## WDR3 WD_REPEATS_REGION domain-containing protein, Gallus gallus

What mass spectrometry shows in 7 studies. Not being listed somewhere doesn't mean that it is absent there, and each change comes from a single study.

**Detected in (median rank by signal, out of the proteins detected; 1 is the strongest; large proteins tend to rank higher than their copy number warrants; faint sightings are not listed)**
  midbrain | no. 390 of 5800 (1 study)
  chondrogenic micromass culture | no. 1100 of 5900 (1 study)
  DT40 cells | no. 1200 of 5100 (2 studies, 1000 to 1400)
  bursa of Fabricius (Gallus gallus with Reticuloendotheliosis virus) | no. 1900 of 5600 (1 study)

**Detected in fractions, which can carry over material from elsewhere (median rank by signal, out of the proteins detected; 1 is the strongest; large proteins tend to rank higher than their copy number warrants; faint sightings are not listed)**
  cultured cells, chromosome scaffold | no. 88 of 300 (1 study)
  DT40 cells, chromatin | no. 580 of 4200 (1 study)

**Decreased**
  day 15 vs day 1 of chondrogenic culture, in chondrogenic micromass cultures from chicken embryonic limb bud chondroprogenitor cells: 1.6x (n=3)
  day 6 vs day 1 of chondrogenic culture, in chondrogenic micromass cultures from chicken embryonic limb bud chondroprogenitor cells: 1.6x (n=3)

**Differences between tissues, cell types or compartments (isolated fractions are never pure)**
  migrasomes (collagen) vs cell body, in Gallus gallus embryo cells: 1.9x lower (n=3)